== Danio rerio macf1a – Microtubule actin crosslinking factor 1a [A0A8M6YUK6] ==

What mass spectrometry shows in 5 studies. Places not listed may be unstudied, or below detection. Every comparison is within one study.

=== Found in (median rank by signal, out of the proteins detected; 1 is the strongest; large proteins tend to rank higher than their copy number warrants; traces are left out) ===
- ventricle  #440 of 5000 (1 study)
- atrium  #520 of 5300 (1 study)
- embryo  #2200 of 7700 (1 study)
- larva  #2600 of 6000 (1 study)
- larval trunk  #3300 of 5700 (1 study)
- sperm  #3100 of 4700 (1 study)